== PanD regulatory factor (panZ) in Escherichia coli ==

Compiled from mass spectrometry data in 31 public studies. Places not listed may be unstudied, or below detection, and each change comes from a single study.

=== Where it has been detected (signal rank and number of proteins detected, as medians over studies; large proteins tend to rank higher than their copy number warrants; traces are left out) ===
* cultured cells (Escherichia coli with Piromyces finnis) — rank 840 of 1600 (1 study)
* cultured cells — rank 1100 of 2000 (26 studies, middle half 880 to 1300)
* cultured cells (Escherichia coli with Escherichia phage hildybeyeler) — rank 1500 of 2400 (1 study)
* biofilm — rank 1700 of 2600 (1 study)

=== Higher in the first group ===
* Escherichia coli K-12 cells; norvaline added vs no addition, editing-deficient IleRS with clpB deletion: 2.8-fold (n=4)
* Escherichia coli K-12 cells; norvaline added vs no addition, editing-deficient IleRS: 2.5-fold (n=4)
* Escherichia coli ATCC 25922 grown to early stationary phase in Mueller-Hinton broth; nitroxoline-resistant mutant M1 vs wild type: 3.6-fold (n=4)
* Escherichia coli ATCC 25922 grown to early stationary phase in Mueller-Hinton broth; nitroxoline-resistant mutant M10 vs wild type: 1.7-fold (n=4)
* Escherichia coli cells grown in M9 minimal medium; glucose plus casamino acids vs glucose only, strain LY177: 2.6-fold (n=3)

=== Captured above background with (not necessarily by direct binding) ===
* photoaffinity probe streptavidin pull-downs from Escherichia coli K-12 lysate; phosphohistidine analog probe pull-down vs methyl control probe pull-down: 2.3-fold (n=3)